PA14_30830, Putative two-component response regulator, Pseudomonas aeruginosa

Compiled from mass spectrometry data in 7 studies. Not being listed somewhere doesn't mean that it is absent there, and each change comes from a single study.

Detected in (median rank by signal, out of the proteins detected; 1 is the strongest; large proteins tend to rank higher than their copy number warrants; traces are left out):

- pellicle biofilm [#1000 of 1800 (1 study)]
- cultured cells [#1300 of 2700 (5 studies, 790 to 1600)]

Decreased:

- Pseudomonas aeruginosa UCBPP-PA14 cells in MOPS minimal medium; nutrient-replete growth vs 48 h nitrogen starvation: 10× (n=4)
- Pseudomonas aeruginosa PA14 liquid cultures; 3 h vs 1 h of growth: 1.7× (n=4)